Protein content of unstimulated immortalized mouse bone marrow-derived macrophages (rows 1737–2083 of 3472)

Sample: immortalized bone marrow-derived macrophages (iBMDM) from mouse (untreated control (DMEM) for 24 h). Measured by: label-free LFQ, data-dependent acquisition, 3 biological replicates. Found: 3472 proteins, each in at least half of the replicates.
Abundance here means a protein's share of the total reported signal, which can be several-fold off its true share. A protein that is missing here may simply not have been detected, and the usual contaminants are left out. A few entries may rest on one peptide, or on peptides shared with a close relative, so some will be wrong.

| Gene name | Share (ppm) |
| --- | --- |
| Sfr1 | 48 |
| Mob1a | 48 |
| Gsdmd | 48 |
| Creld1 | 48 |
| Q91V76 | 48 |
| Ssu72 | 48 |
| Hmgn1 | 47 |
| Exoc8 | 47 |
| Vps11 | 47 |
| Slc12a7 | 47 |
| Prorsd1 | 47 |
| Mrpl40 | 47 |
| Vps4a | 47 |
| Gripap1 | 47 |
| Ppp1ca | 47 |
| Gcsh | 47 |
| Czib | 47 |
| Cnpy4 | 47 |
| Dnaja3 | 47 |
| Lyar | 47 |
| Ctcf | 47 |
| Amdhd2 | 47 |
| Sart1 | 47 |
| Cyth4 | 47 |
| Lpl | 47 |
| Arhgap25 | 47 |
| Dnttip2 | 47 |
| Wdr46 | 47 |
| Glipr2 | 47 |
| Rap2b | 47 |
| Lage3 | 47 |
| Gk | 47 |
| Dnajc19 | 47 |
| Afg3l2 | 47 |
| Fam177a1 | 46 |
| Ftsj3 | 46 |
| Mndal | 46 |
| Grcc10 | 46 |
| Elof1 | 46 |
| Gnas | 46 |
| Commd8 | 46 |
| Mrpl41 | 46 |
| Sipa1 | 46 |
| Rbm12 | 46 |
| Smc4 | 46 |
| Agfg2 | 46 |
| Gak | 46 |
| Colec12 | 46 |
| Adprh | 46 |
| Mrpl45 | 46 |
| Rufy1 | 46 |
| Gclc | 46 |
| Eps15 | 45 |
| Sephs1 | 45 |
| Eif2ak2 | 45 |
| Sts | 45 |
| Icam1 | 45 |
| Rab8a | 45 |
| Prkra | 45 |
| Rpl7l1 | 45 |
| Ube2l6 | 45 |
| Prkcb | 45 |
| Ly9 | 45 |
| Exosc3 | 45 |
| Riok3 | 45 |
| Pola2 | 45 |
| Limd1 | 44 |
| Commd3 | 44 |
| Nop16 | 44 |
| Lsm4 | 44 |
| Srpra | 44 |
| Rnaseh2b | 44 |
| Morc3 | 44 |
| Ufd1 | 44 |
| Crkl | 44 |
| Taok3 | 44 |
| Pts | 44 |
| Ankfy1 | 44 |
| Mrpl39 | 44 |
| Mrps22 | 44 |
| Ptpn12 | 44 |
| Arhgef6 | 44 |
| Vti1b | 44 |
| Ilk | 44 |
| Acad10 | 44 |
| Prox1 | 44 |
| Nudt9 | 44 |
| Chrac1 | 44 |
| Tacc1 | 44 |
| Ndufaf2 | 44 |
| Lrch4 | 44 |
| Washc1 | 43 |
| Eml4 | 43 |
| Dnase2 | 43 |
| Lamtor2 | 43 |
| Adi1 | 43 |
| Cisd3 | 43 |
| Ddx24 | 43 |
| Carhsp1 | 43 |
| Trim56 | 43 |
| Vav1 | 43 |
| Anxa7 | 43 |
| Kif3a | 43 |
| Fto | 43 |
| Utp11 | 43 |
| Kif2a | 43 |
| Tnfaip8l2 | 43 |
| Actn1 | 43 |
| Auh | 43 |
| Uhrf1 | 43 |
| Zc3hc1 | 43 |
| Fam98a | 43 |
| Smarcc1 | 43 |
| Lsg1 | 43 |
| Dnm1l | 43 |
| Ppp2r1b | 43 |
| Smpdl3a | 43 |
| Epdr1 | 42 |
| Aldh1b1 | 42 |
| Exosc10 | 42 |
| Hras | 42 |
| Mcm7 | 42 |
| Pgp | 42 |
| Gadd45gip1 | 42 |
| Mindy1 | 42 |
| Gigyf2 | 42 |
| Ntpcr | 42 |
| Supt5h | 42 |
| Sec23b | 42 |
| Znfx1 | 42 |
| Ap2b1 | 42 |
| Osbpl9 | 42 |
| Drg1 | 42 |
| Psmd12 | 42 |
| Larp4b | 42 |
| Ift22 | 42 |
| Alcam | 42 |
| Nudt2 | 42 |
| Ss18 | 42 |
| Gnl2 | 42 |
| Ndufs8 | 42 |
| Mtrex | 42 |
| Trir | 42 |
| Mrpl9 | 42 |
| Ubl4a | 42 |
| Glrx5 | 41 |
| Stx4 | 41 |
| Selenof | 41 |
| Galns | 41 |
| Agps | 41 |
| Rpap3 | 41 |
| Ddx6 | 41 |
| Rpia | 41 |
| Slain2 | 41 |
| Iscu | 41 |
| Pbdc1 | 41 |
| Rad21 | 41 |
| Smchd1 | 41 |
| Trap1 | 41 |
| Gaa | 41 |
| Dcaf13 | 41 |
| Plekha2 | 41 |
| Pdcl3 | 41 |
| Mrpl14 | 41 |
| Mak16 | 41 |
| Slc25a24 | 41 |
| Fdps | 41 |
| Nhlrc3 | 41 |
| Bop1 | 41 |
| Rnaseh2a | 41 |
| Dpf2 | 40 |
| Nptn | 40 |
| Mrps28 | 40 |
| Rab8b | 40 |
| Tomm22 | 40 |
| Ppig | 40 |
| Xrn1 | 40 |
| Cops2 | 40 |
| Max | 40 |
| Eif1ad | 40 |
| Spi1 | 40 |
| Ptgr1 | 40 |
| Ppan | 40 |
| Map1s | 40 |
| Dpp3 | 40 |
| Apeh | 40 |
| Zc3h18 | 40 |
| Mrps17 | 40 |
| Smndc1 | 40 |
| Atp1a3 | 40 |
| Spag9 | 40 |
| Clasp2 | 40 |
| Lztfl1 | 40 |
| Huwe1 | 40 |
| Rida | 40 |
| Pfdn4 | 40 |
| Zfand1 | 40 |
| Ube2g2 | 40 |
| Mef2a | 40 |
| Thop1 | 40 |
| Pno1 | 40 |
| Mrps26 | 40 |
| Ppp1r12c | 40 |
| Mbd2 | 39 |
| Fblim1 | 39 |
| Gpsm3 | 39 |
| Gdi1 | 39 |
| Ncoa5 | 39 |
| Mthfsl | 39 |
| Tprkb | 39 |
| Dhdh | 39 |
| Mrpl23 | 39 |
| Sra1 | 39 |
| Ugp2 | 39 |
| Grsf1 | 39 |
| Csf1r | 39 |
| Aldh4a1 | 39 |
| Specc1 | 39 |
| Itgal | 39 |
| Hdhd2 | 39 |
| Txn2 | 39 |
| Pip4p2 | 39 |
| Fxr1 | 39 |
| Mrpl33 | 39 |
| Acp6 | 39 |
| Mt1 | 39 |
| Cmas | 39 |
| Fech | 39 |
| Cc2d1b | 39 |
| Ptprj | 39 |
| Mrps6 | 38 |
| Dck | 38 |
| Prmt5 | 38 |
| Ubqln4 | 38 |
| Plrg1 | 38 |
| Acot13 | 38 |
| Igf2 | 38 |
| Srrm1 | 38 |
| Capn2 | 38 |
| Vcpip1 | 38 |
| Thumpd1 | 38 |
| Mrps33 | 38 |
| Pi4k2a | 38 |
| Rel | 38 |
| Derpc | 38 |
| Slc4a1ap | 38 |
| Pwp1 | 38 |
| Puf60 | 38 |
| Ppp1r21 | 38 |
| Emc2 | 38 |
| Ube2j1 | 38 |
| Lta4h | 38 |
| Psmg1 | 38 |
| Cpsf2 | 38 |
| Rpa1 | 38 |
| Srpk1 | 38 |
| Hsd17b11 | 38 |
| Ak4 | 38 |
| Atp2b1 | 38 |
| Ptp4a2 | 37 |
| Letm1 | 37 |
| Psmd13 | 37 |
| Otud6b | 37 |
| Sh3bgrl2 | 37 |
| Nup214 | 37 |
| Ndufc2 | 37 |
| Srp19 | 37 |
| Prep | 37 |
| Tgm2 | 37 |
| Bphl | 37 |
| Smarca5 | 37 |
| Stk24 | 37 |
| Gpx1 | 37 |
| Rab9a | 37 |
| Nckap1l | 37 |
| Ogfr | 37 |
| Q6PIU9 | 37 |
| Spats2 | 37 |
| Strn | 37 |
| Golga2 | 37 |
| Naxd | 37 |
| Armc1 | 37 |
| Morf4l1 | 37 |
| Gm3839 | 37 |
| Nfkb1 | 36 |
| Osbpl8 | 36 |
| Stxbp2 | 36 |
| Smarce1 | 36 |
| Rfc1 | 36 |
| Trmt2a | 36 |
| Cisd2 | 36 |
| Abcf2 | 36 |
| Atg7 | 36 |
| Top2a | 36 |
| Stk3 | 36 |
| Nup107 | 36 |
| Osbp | 36 |
| Swi5 | 36 |
| Lsm7 | 36 |
| Nr3c1 | 36 |
| Arhgap9 | 36 |
| Plekhf2 | 36 |
| Acadsb | 36 |
| Mgmt | 36 |
| Mrpl22 | 36 |
| Mrto4 | 36 |
| Ap1m1 | 36 |
| Nck1 | 36 |
| Mcm5 | 35 |
| Plcg2 | 35 |
| Ddx39a | 35 |
| Myo1c | 35 |
| Fam50a | 35 |
| Dok1 | 35 |
| Mrpl51 | 35 |
| Paip2 | 35 |
| FRRS1 | 35 |
| Aldh6a1 | 35 |
| Xaf1 | 35 |
| Dhx30 | 35 |
| Pam16 | 35 |
| Znf326 | 35 |
| Nsd3 | 35 |
| Ap2a2 | 35 |
| Cers2 | 35 |
| Otub1 | 35 |
| App | 35 |
| Srp54 | 35 |
| Pfdn5 | 35 |
| Srxn1 | 35 |
| Eny2 | 35 |
| Tmco1 | 35 |
| Mrpl46 | 35 |
| Coa7 | 35 |
| Pum3 | 35 |
| Clip1 | 35 |
| Ndufa13 | 35 |
| Kif15 | 35 |
| Syne1 | 35 |
| Rnf7 | 35 |
| Trim14 | 35 |
| Safb2 | 35 |
| Vamp3 | 35 |
| Ipo4 | 34 |
| Cluh | 34 |
| Gatm | 34 |
| Rgs18 | 34 |